## Ndufa7 NADH dehydrogenase [ubiquinone] 1 alpha subcomplex subunit 7 in Mesocricetus auratus [A0A1U7R5D4]

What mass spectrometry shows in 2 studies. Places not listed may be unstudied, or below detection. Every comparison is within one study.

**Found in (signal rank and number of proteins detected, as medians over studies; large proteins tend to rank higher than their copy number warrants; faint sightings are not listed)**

• inferior colliculus | #350 of 5000 (1 study)
• BHK-21 cells | #2000 of 7000 (1 study)

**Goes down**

• 4 °C cold exposure vs 37 °C [hamster BHK-21 fibroblast cells]: 1.3× (n=4)